Title: Mus musculus Slc13a1 Solute carrier family 13 member 1

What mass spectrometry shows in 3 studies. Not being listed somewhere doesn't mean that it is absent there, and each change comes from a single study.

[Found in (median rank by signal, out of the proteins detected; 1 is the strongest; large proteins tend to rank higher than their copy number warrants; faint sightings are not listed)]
- intestine  #2600 of 4500 (1 study)
- kidney  #5800 of 11000 (1 study)

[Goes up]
- brain of C57BL/6J mice; 4 weeks vs 1 week of age: 1.9x (n=9)
- kidney of C57BL/6J mice; 4 weeks vs 1 week of age: 1.9x (n=10)